Title: Metabolites identified in human feces at baseline, before ketone supplementation on a ketogenic diet

Stool was collected from participants in a study of ketone supplementation combined with a ketogenic diet, at baseline before ketone supplementation. A ketogenic diet is very low in carbohydrate and shifts the body toward burning fat and making ketone bodies such as beta-hydroxybutyrate. Metabolites were extracted and analysed by reversed-phase liquid chromatography with tandem mass spectrometry in positive ion mode, and compounds were named by matching fragment spectra to reference libraries.

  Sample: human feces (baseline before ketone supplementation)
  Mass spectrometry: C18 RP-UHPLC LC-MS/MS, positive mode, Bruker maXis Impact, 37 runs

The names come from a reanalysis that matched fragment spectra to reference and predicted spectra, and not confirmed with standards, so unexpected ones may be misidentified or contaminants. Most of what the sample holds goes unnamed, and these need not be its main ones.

name,runs_identified_in
12-Ketolithocholic acid,36/37
Tryptophan,36/37
Tyrosine,35/37
Piperine,26/37
Tetrahydroharman-3-carboxylic acid,23/37
Lithocholic acid,18/37
Riboflavin,12/37
Trihydroxycholestanoic acid,12/37
Phenylalanine,6/37
Cholic acid,5/37
Glutamic acid,5/37
Piperylin,5/37
Lumichrome,4/37
Oxindole-3-acetic acid,4/37
Piperanine,4/37
Piperolein B,4/37
Tyrosyl-proline,4/37
Glycodeoxycholic acid,3/37
Diferuloylputrescine,2/37
Guanine,2/37
Phenylacetylglutamine,2/37
Sinapine,2/37

Bile acids are prominent: the primary bile acid cholic acid and a bile acid precursor, trihydroxycholestanoic acid, appear alongside lithocholic acid, 12-ketolithocholic acid and glycodeoxycholic acid, which are secondary bile acids or their conjugates formed after gut bacteria modify bile. Several black pepper alkaloids (piperine, piperylin, piperanine, piperolein B) and other plant compounds such as sinapine and diferuloylputrescine reflect what participants ate. Phenylacetylglutamine and oxindole-3-acetic acid are products of microbial breakdown of phenylalanine and tryptophan.